== Mars2 Methionine--tRNA ligase, mitochondrial, Rattus norvegicus ==

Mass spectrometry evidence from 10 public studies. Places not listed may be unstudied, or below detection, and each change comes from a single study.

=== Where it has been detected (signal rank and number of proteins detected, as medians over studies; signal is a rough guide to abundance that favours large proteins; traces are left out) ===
INS-1E cells; no. 1200 of 10000 (1 study)
kidney; no. 2300 of 7600 (2 studies)
spinal cord; no. 2300 of 6900 (2 studies, 220 to 4400)
kidney tubules; no. 2600 of 5900 (1 study)
glomerulus; no. 2900 of 6200 (1 study)
heart; no. 2800 of 5500 (2 studies, 2300 to 3400)
atrial cardiomyocytes; no. 2800 of 4400 (1 study)
frontal cortex; no. 4100 of 6700 (1 study)

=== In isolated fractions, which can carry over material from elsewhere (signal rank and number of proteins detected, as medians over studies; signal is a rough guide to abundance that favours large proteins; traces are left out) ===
INS-1E cells, membranes; no. 660 of 9300 (1 study)
INS-1E cells, nucleus; no. 1800 of 9300 (1 study)

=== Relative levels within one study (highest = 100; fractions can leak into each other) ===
fractions of INS-1E cells: membranes 100, whole 54, nucleus 37

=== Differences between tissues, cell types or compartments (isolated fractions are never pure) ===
Rattus norvegicus INS-1E cells | membrane fraction vs total lysate | 1.5x higher (n=3)
Rattus norvegicus INS-1E cells | nucleus vs total lysate | 1.5x lower (n=3)

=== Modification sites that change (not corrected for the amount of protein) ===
S125 phosphorylation (D4A9V7): differentiated rat L6 myotubes | hyperosmotic stress vs untreated | 1.9x higher (n=3)
T126 phosphorylation (D4A9V7): differentiated rat L6 myotubes | hyperosmotic stress vs untreated | 1.9x higher (n=3)